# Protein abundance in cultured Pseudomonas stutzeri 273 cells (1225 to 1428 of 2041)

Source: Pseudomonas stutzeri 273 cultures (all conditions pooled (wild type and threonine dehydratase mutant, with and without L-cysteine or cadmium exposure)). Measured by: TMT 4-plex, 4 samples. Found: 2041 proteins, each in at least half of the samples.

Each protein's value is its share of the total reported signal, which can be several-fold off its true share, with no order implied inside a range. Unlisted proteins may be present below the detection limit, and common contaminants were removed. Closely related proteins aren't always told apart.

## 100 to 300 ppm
symbol	accession	description	organism
A3710_13785	A0A172WKA5	Lipoprotein	Stutzerimonas stutzeri
A3710_22500	A0A0M2RSU7	Transcriptional regulator	Stutzerimonas stutzeri
apaG	A0A172WQ17	Protein ApaG	Stutzerimonas stutzeri
argC	A0A172WQ58	N-acetyl-gamma-glutamyl-phosphate reductase	Stutzerimonas stutzeri
betB	A0A172WQQ9	NAD/NADP-dependent betaine aldehyde dehydrogenase	Stutzerimonas stutzeri
BSR09_05735	A0A0D7E4W8	HTH OST-type domain-containing protein	Stutzerimonas stutzeri
ccoN1	D9IA43	Cbb3-type cytochrome c oxidase subunit CcoN1	Stutzerimonas stutzeri
CH92_04090	W8R7J6	HTH-type transcriptional regulatory protein TyrR	Stutzerimonas stutzeri
CH92_06925	W8RS16	Pilus assembly protein PilZ	Stutzerimonas stutzeri
CH92_09235	W8RT95	Recombination factor protein RarA	Stutzerimonas stutzeri
CH92_09410	W8RA80	Oxidoreductase	Stutzerimonas stutzeri
CH92_15855	W8RA23	3-hydroxybutyryl-CoA dehydratase	Stutzerimonas stutzeri
CH92_17160	Q8KLV8	Nucleotide-binding protein in ptsN-ptsO intergenic region	Stutzerimonas stutzeri
CH92_20085	W8RC20	Phosphate-specific transport system accessory protein PhoU	Stutzerimonas stutzeri
cheB	A0A172WWE3	Chemotaxis response regulator protein-glutamate methylesterase	Stutzerimonas stutzeri
clpP	A0A172WUR7	ATP-dependent Clp protease proteolytic subunit	Stutzerimonas stutzeri
clsB	A0A172WUG8	Cardiolipin synthase B	Stutzerimonas stutzeri
dapE	F8H4P7	Succinyl-diaminopimelate desuccinylase	Stutzerimonas stutzeri
dxs	A0A172WLG7	1-deoxy-D-xylulose-5-phosphate synthase	Stutzerimonas stutzeri
fliA	A0A172WW88	RNA polymerase sigma factor FliA	Stutzerimonas stutzeri
folD	W8RBA9	Bifunctional protein FolD	Stutzerimonas stutzeri
folE	A0A172WVH7	GTP cyclohydrolase 1	Stutzerimonas stutzeri
gmhA	A0A172WL24	Phosphoheptose isomerase	Stutzerimonas stutzeri
gmk	A0A172WPW1	Guanylate kinase	Stutzerimonas stutzeri
greB	A0A1S8EZN6	Transcription elongation factor GreB	Stutzerimonas degradans
groS	W8R1W0	10 kDa chaperonin	Stutzerimonas stutzeri
hflD	A0A172WW14	High frequency lysogenization protein HflD homolog	Stutzerimonas stutzeri
hisZ	A0A172WLE6	ATP phosphoribosyltransferase regulatory subunit	Stutzerimonas stutzeri
ispH	A0A172WQN4	4-hydroxy-3-methylbut-2-enyl diphosphate reductase	Stutzerimonas stutzeri
leuC	A0A172WVU5	3-isopropylmalate dehydratase large subunit	Stutzerimonas stutzeri
LO50_17415	A0A0D7E0Q0	DNA repair exonuclease	Stutzerimonas stutzeri
lpxD	A0A172WSI9	UDP-3-O-acylglucosamine N-acyltransferase	Stutzerimonas stutzeri
modC	A0A172WWQ5	Molybdenum import ATP-binding protein ModC	Stutzerimonas stutzeri
mraY	W8RDV9	Phospho-N-acetylmuramoyl-pentapeptide-transferase	Stutzerimonas stutzeri
murB	A0A172WSZ1	UDP-N-acetylenolpyruvoylglucosamine reductase	Stutzerimonas stutzeri
murC	A0A172WL88	UDP-N-acetylmuramate--L-alanine ligase	Stutzerimonas stutzeri
mutL	A0A1S8F1B4	DNA mismatch repair protein MutL	Pseudomonas stutzeri
nahO	Q9ZI57	Acetaldehyde dehydrogenase	Stutzerimonas stutzeri
panB	A0A172WRL7	3-methyl-2-oxobutanoate hydroxymethyltransferase	Stutzerimonas stutzeri
pcm	W8QWT8	Protein-L-isoaspartate O-methyltransferase	Stutzerimonas stutzeri
pdxJ	A0A172WRV5	Pyridoxine 5-phosphate synthase	Stutzerimonas stutzeri
pgi	A0A172WS35	Glucose-6-phosphate isomerase	Stutzerimonas stutzeri
PK34_03400	A0A0D7DW19	DnrO protein	Stutzerimonas stutzeri
PK34_21150	A0A165SRE7	Resolvase	Stutzerimonas stutzeri
plsB	A0A172WWC8	Glycerol-3-phosphate acyltransferase	Stutzerimonas stutzeri
PS273GM_00165	A0A172WK16	GNAT family acetyltransferase	Stutzerimonas stutzeri
PS273GM_00295	A0A172WK11	NAD(P)-dependent oxidoreductase	Stutzerimonas stutzeri
PS273GM_00390	A0A172WK51	STAS/SEC14 domain-containing protein	Stutzerimonas stutzeri
PS273GM_00575	A0A172WK02	Tellurite resistance TerB family protein	Stutzerimonas stutzeri
PS273GM_00685	A0A172WJX0	Copper-binding protein	Stutzerimonas stutzeri
PS273GM_00730	A0A172WK37	Lipoprotein	Stutzerimonas stutzeri
PS273GM_00805	A0A172WJZ1	DNA-binding response regulator	Stutzerimonas stutzeri
PS273GM_00820	A0A172WK05	Transcriptional regulator	Stutzerimonas stutzeri
PS273GM_00850	A0A172WKB0	D-alanyl-D-alanine endopeptidase	Stutzerimonas stutzeri
PS273GM_00985	A0A172WKF9	RNA chaperone ProQ	Stutzerimonas stutzeri
PS273GM_01085	A0A172WK42	Hydrolase	Stutzerimonas stutzeri
PS273GM_01365	A0A172WKT3	Glutathione S-transferase	Stutzerimonas stutzeri
PS273GM_01390	A0A172WKL8	XRE family transcriptional regulator	Stutzerimonas stutzeri
PS273GM_01405	A0A172WKA4	Beta-ketoacyl-ACP synthase III	Stutzerimonas stutzeri
PS273GM_01425	A0A172WKP0	General stress protein	Stutzerimonas stutzeri
PS273GM_01510	A0A172WKC3	Glutathione S-transferase	Stutzerimonas stutzeri
PS273GM_01665	A0A172WKG3	3-phosphoglycerate kinase	Stutzerimonas stutzeri
PS273GM_01715	A0A172WKH2	Peptidase M4	Stutzerimonas stutzeri
PS273GM_01990	A0A172WKL2	UPF0234 protein PS273GM_01990	Stutzerimonas stutzeri
PS273GM_02005	A0A172WKR6	PAS domain-containing sensor histidine kinase	Stutzerimonas stutzeri
PS273GM_02235	A0A172WKQ3	Trehalose-6-phosphate synthase	Stutzerimonas stutzeri
PS273GM_02355	A0A172WWS4	Uncharacterized protein	Stutzerimonas stutzeri
PS273GM_02430	A0A172WL50	Zinc finger/thioredoxin putative domain-containing protein	Stutzerimonas stutzeri
PS273GM_02640	A0A172WL91	Aldo/keto reductase	Stutzerimonas stutzeri
PS273GM_02845	A0A172WL68	Ribonuclease G	Stutzerimonas stutzeri
PS273GM_03025	A0A172WL51	Catalase	Stutzerimonas stutzeri
PS273GM_03130	A0A172WWR5	Glucose dehydrogenase	Stutzerimonas stutzeri
PS273GM_03335	A0A172WLM5	Thymidine phosphorylase	Stutzerimonas stutzeri
PS273GM_03630	A0A172WLF7	RidA family protein	Stutzerimonas stutzeri
PS273GM_03670	A0A172WLV4	Cation transporter	Stutzerimonas stutzeri
PS273GM_03815	A0A172WLK4	CAP-Gly protein	Stutzerimonas stutzeri
PS273GM_03995	A0A172WM47	Hemerythrin	Stutzerimonas stutzeri
PS273GM_04180	A0A172WM32	D-alanyl-D-alanine carboxypeptidase	Stutzerimonas stutzeri
PS273GM_04290	A0A172WM50	Sulfurtransferase	Stutzerimonas stutzeri
PS273GM_04495	A0A172WLX0	Glucosyltransferase I RfaG	Stutzerimonas stutzeri
PS273GM_04500	A0A172WM98	Lipopolysaccharide heptosyltransferase I	Stutzerimonas stutzeri
PS273GM_04505	A0A172WM30	Lipopolysaccharide heptosyltransferase II	Stutzerimonas stutzeri
PS273GM_04775	A0A172WM86	Sugar dehydrogenase	Stutzerimonas stutzeri
PS273GM_04900	A0A172WM56	Diguanylate cyclase	Stutzerimonas stutzeri
PS273GM_04905	A0A172WMK7	Hemerythrin	Stutzerimonas stutzeri
PS273GM_04945	A0A172WM62	D-erythrose-4-phosphate dehydrogenase	Stutzerimonas stutzeri
PS273GM_04970	A0A172WMB8	ArsR family transcriptional regulator	Stutzerimonas stutzeri
PS273GM_04985	A0A172WMC5	Multidrug ABC transporter ATP-binding protein	Stutzerimonas stutzeri
PS273GM_05070	A0A172WMD2	Chemotaxis protein	Stutzerimonas stutzeri
PS273GM_05090	A0A172WME8	Chemotaxis protein	Stutzerimonas stutzeri
PS273GM_05160	A0A172WMA3	Type IV pili twitching motility protein PilT	Stutzerimonas stutzeri
PS273GM_05170	A0A172WML8	YggS family pyridoxal phosphate enzyme	Stutzerimonas stutzeri
PS273GM_05260	A0A172WWT1	Thiamine biosynthesis protein ThiS	Stutzerimonas stutzeri
PS273GM_05285	A0A172WMH5	Cell division protein FtsX	Stutzerimonas stutzeri
PS273GM_05445	A0A172WMR2	GTPase SAR1	Stutzerimonas stutzeri
PS273GM_05475	A0A172WMD7	Phosphate ABC transporter permease	Stutzerimonas stutzeri
PS273GM_05620	A0A172WMZ0	PAS domain-containing sensor histidine kinase	Stutzerimonas stutzeri
PS273GM_05625	A0A172WMU6	DUF1330 domain-containing protein	Stutzerimonas stutzeri
PS273GM_05690	A0A172WMI3	2-octaprenyl-6-methoxyphenyl hydroxylase	Stutzerimonas stutzeri
PS273GM_05765	A0A172WMI1	Peptidase M23	Stutzerimonas stutzeri
PS273GM_06035	A0A172WN22	Acyl-CoA dehydrogenase	Stutzerimonas stutzeri
PS273GM_06040	A0A172WMX0	3-hydroxyacyl-CoA dehydrogenase	Stutzerimonas stutzeri
PS273GM_06090	A0A172WMQ7	Chemotaxis protein	Stutzerimonas stutzeri
PS273GM_06170	A0A172WMT3	Acetylornithine deacetylase	Stutzerimonas stutzeri
PS273GM_06225	A0A172WMQ6	Permease	Stutzerimonas stutzeri
PS273GM_06340	A0A172WMW9	Multidrug ABC transporter ATP-binding protein	Stutzerimonas stutzeri
PS273GM_06410	A0A172WN19	Alpha/beta hydrolase	Stutzerimonas stutzeri
PS273GM_06510	A0A172WNF0	Histidine kinase	Stutzerimonas stutzeri
PS273GM_06725	A0A172WN38	Cobalt-zinc-cadmium resistance protein	Stutzerimonas stutzeri
PS273GM_06970	A0A172WN82	SMODS-associated and fused to various effectors domain-containing protein	Stutzerimonas stutzeri
PS273GM_07665	A0A172WNS4	Glycerol acyltransferase	Stutzerimonas stutzeri
PS273GM_07925	A0A172WP04	DUF945 domain-containing protein	Stutzerimonas stutzeri
PS273GM_08030	A0A172WNQ4	Dodecin flavoprotein	Stutzerimonas stutzeri
PS273GM_08085	A0A172WNT2	Gamma carbonic anhydrase family protein	Stutzerimonas stutzeri
PS273GM_08220	A0A172WP49	Vitamin B12-dependent ribonucleotide reductase	Stutzerimonas stutzeri
PS273GM_08225	A0A172WNT1	ribonucleoside-diphosphate reductase	Stutzerimonas stutzeri
PS273GM_08775	A0A172WP35	Transcriptional regulator	Stutzerimonas stutzeri
PS273GM_08920	A0A172WPP1	Sterol-binding protein	Stutzerimonas stutzeri
PS273GM_08955	A0A172WP47	Nitrogen regulation protein NR(I)	Stutzerimonas stutzeri
PS273GM_09295	A0A172WPW7	Chemotaxis protein	Stutzerimonas stutzeri
PS273GM_09460	A0A172WPS2	Universal stress protein UspA-like protein	Stutzerimonas stutzeri
PS273GM_09475	A0A172WPN2	HlyC/CorC family transporter	Stutzerimonas stutzeri
PS273GM_10135	A0A172WPQ4	SnoaL-like domain-containing protein	Stutzerimonas stutzeri
PS273GM_10350	A0A172WPT8	TIGR02647 family protein	Stutzerimonas stutzeri
PS273GM_10400	A0A172WPV1	Uroporphyrinogen-III synthase	Stutzerimonas stutzeri
PS273GM_10830	A0A172WQH3	DNA-binding response regulator	Stutzerimonas stutzeri
PS273GM_11980	A0A172WQT3	Pilus assembly protein PilX	Stutzerimonas stutzeri
PS273GM_12120	A0A172WR66	Thiamine pyrophosphate-requiring protein	Stutzerimonas stutzeri
PS273GM_12610	A0A172WR07	DUF2892 domain-containing protein	Stutzerimonas stutzeri
PS273GM_12640	A0A172WR56	Thiol:disulfide interchange protein	Stutzerimonas stutzeri
PS273GM_12940	A0A172WRA4	Lactate dehydrogenase	Stutzerimonas stutzeri
PS273GM_13400	A0A172WRD5	Dihydropteroate synthase	Stutzerimonas stutzeri
PS273GM_13650	A0A172WS08	Aminopeptidase	Stutzerimonas stutzeri
PS273GM_13735	A0A172WRL9	OmpA-like domain-containing protein	Stutzerimonas stutzeri
PS273GM_13855	A0A172WS47	Protease	Stutzerimonas stutzeri
PS273GM_13975	A0A172WRP5	ATPase	Stutzerimonas stutzeri
PS273GM_14065	A0A172WS60	Gamma carbonic anhydrase family protein	Stutzerimonas stutzeri
PS273GM_14150	A0A172WRS8	OmpA-like domain-containing protein	Stutzerimonas stutzeri
PS273GM_14190	A0A172WSK1	Electron transport complex subunit C	Stutzerimonas stutzeri
PS273GM_14370	A0A172WS37	EAL domain-containing protein	Stutzerimonas stutzeri
PS273GM_14385	A0A172WSC1	Sodium/proline symporter	Stutzerimonas stutzeri
PS273GM_14985	A0A172WSE4	DUF2188 domain-containing protein	Stutzerimonas stutzeri
PS273GM_15345	A0A172WSZ3	Endoglucanase	Stutzerimonas stutzeri
PS273GM_15465	A0A172WT88	Rossman fold protein, TIGR00730 family	Stutzerimonas stutzeri
PS273GM_16110	A0A172WSS7	Peptidase S49	Stutzerimonas stutzeri
PS273GM_16380	A0A172WSX6	Probable transcriptional regulatory protein PS273GM_16380	Stutzerimonas stutzeri
PS273GM_16480	A0A172WTB7	Glycine cleavage system protein R	Stutzerimonas stutzeri
PS273GM_16525	A0A172WX88	2-keto-gluconate dehydrogenase	Stutzerimonas stutzeri
PS273GM_16815	A0A172WT46	MSHA biogenesis protein MshI	Stutzerimonas stutzeri
PS273GM_17330	A0A172WTE1	Diguanylate cyclase	Stutzerimonas stutzeri
PS273GM_17560	A0A172WU34	LysR family transcriptional regulator	Stutzerimonas stutzeri
PS273GM_17580	A0A172WUA0	Acetyl-CoA acetyltransferase	Stutzerimonas stutzeri
PS273GM_17670	A0A172WTW5	VacJ family lipoprotein	Stutzerimonas stutzeri
PS273GM_17705	A0A172WTR8	Capsular biosynthesis protein	Stutzerimonas stutzeri
PS273GM_17740	A0A172WTT0	Tyrosine-protein kinase	Stutzerimonas stutzeri
PS273GM_17765	A0A172WU78	Molybdenum cofactor sulfurase	Stutzerimonas stutzeri
PS273GM_17875	A0A172WXL5	FimV N-terminal domain-containing protein	Stutzerimonas stutzeri
PS273GM_17905	A0A172WTZ9	LysR family transcriptional regulator	Stutzerimonas stutzeri
PS273GM_18110	A0A172WUK4	Keto-deoxy-phosphogluconate aldolase	Stutzerimonas stutzeri
PS273GM_18180	A0A172WX44	Flagellar hook-associated protein 2	Stutzerimonas stutzeri
PS273GM_18185	A0A172WU51	Flagellar protein FliS	Stutzerimonas stutzeri
PS273GM_18605	A0A172WU74	Carbonate dehydratase	Stutzerimonas stutzeri
PS273GM_18660	A0A172WU16	Chemotaxis protein	Stutzerimonas stutzeri
PS273GM_18760	A0A172WXM3	Gluconokinase	Stutzerimonas stutzeri
PS273GM_19035	A0A172WU92	Protease SohB	Stutzerimonas stutzeri
PS273GM_19160	A0A172WUH7	Alpha/beta hydrolase	Stutzerimonas stutzeri
PS273GM_19225	A0A172WUN9	ABC transporter ATP-binding protein	Stutzerimonas stutzeri
PS273GM_19270	A0A172WUN5	2-methylisocitrate lyase	Stutzerimonas stutzeri
PS273GM_19475	A0A172WUN6	Cytochrome B	Stutzerimonas stutzeri
PS273GM_19505	A0A172WUU4	Malto-oligosyltrehalose trehalohydrolase	Stutzerimonas stutzeri
PS273GM_19670	A0A172WUX4	NAD-dependent dehydratase	Stutzerimonas stutzeri
PS273GM_19680	A0A172WUL8	C4-dicarboxylate ABC transporter	Stutzerimonas stutzeri
PS273GM_19805	A0A172WUM4	Hybrid sensor histidine kinase/response regulator	Stutzerimonas stutzeri
PS273GM_20050	A0A172WUS0	Histidine kinase	Stutzerimonas stutzeri
PS273GM_20115	A0A172WUT1	Glutathione S-transferase	Stutzerimonas stutzeri
PS273GM_20170	A0A172WV13	Endonuclease	Stutzerimonas stutzeri
PS273GM_20475	A0A172WVA8	GntR family transcriptional regulator	Stutzerimonas stutzeri
PS273GM_20675	A0A172WVU2	AraC family transcriptional regulator	Stutzerimonas stutzeri
PS273GM_20705	A0A172WVN7	Porin	Stutzerimonas stutzeri
PS273GM_21105	A0A172WW10	HAD family hydrolase	Stutzerimonas stutzeri
PS273GM_21125	A0A172WVJ4	DUF2282 domain-containing protein	Stutzerimonas stutzeri
PS273GM_21290	A0A172WXN8	Cell division protein FtsK	Stutzerimonas stutzeri
PS273GM_21525	A0A172WW55	ABC transporter permease	Stutzerimonas stutzeri
PS273GM_21560	A0A172WVS1	Acyl-CoA thioesterase II	Stutzerimonas stutzeri
PS273GM_22115	A0A172WWE1	Cytochrome D ubiquinol oxidase subunit I	Stutzerimonas stutzeri
PS273GM_22135	A0A172WVW4	Type II secretion system protein GspD	Stutzerimonas stutzeri
PS273GM_22460	A0A172WWL8	Molybdenum-dependent transcriptional regulator	Stutzerimonas stutzeri
PS273GM_22505	A0A172WWM3	Threonine-phosphate decarboxylase	Stutzerimonas stutzeri
psd	A0A172WLZ1	Phosphatidylserine decarboxylase proenzyme	Stutzerimonas stutzeri
purM	A0A172WSV8	Phosphoribosylformylglycinamidine cyclo-ligase	Stutzerimonas stutzeri
QX25_02520	A0A0C2SEQ3		Pseudomonas stutzeri
rbfA	A0A172WRE6	Ribosome-binding factor A	Stutzerimonas stutzeri
rimK	W8R387	Probable alpha-L-glutamate ligase	Stutzerimonas stutzeri
rlmF	A0A172WKE7	Ribosomal RNA large subunit methyltransferase F	Stutzerimonas stutzeri
rlmM	A0A172WU88	Ribosomal RNA large subunit methyltransferase M	Stutzerimonas stutzeri
rnc	W8R8D5	Ribonuclease 3	Stutzerimonas stutzeri
rplV	W8RQ53	50S ribosomal protein L22	Stutzerimonas stutzeri
sbcD	A0A172WRA7	Nuclease SbcCD subunit D	Stutzerimonas stutzeri
srkA	A0A172WMA4	Stress response kinase A	Stutzerimonas stutzeri
tmk	A0A172WTL1	Thymidylate kinase	Stutzerimonas stutzeri
trpC	A0A172WQ49	Indole-3-glycerol phosphate synthase	Stutzerimonas stutzeri
truD	A0A172WSS6	tRNA pseudouridine synthase D	Stutzerimonas stutzeri
ubiD	A0A172WQ74	3-octaprenyl-4-hydroxybenzoate carboxy-lyase	Stutzerimonas stutzeri
znuC	A0A172WPA2	Zinc import ATP-binding protein ZnuC	Stutzerimonas stutzeri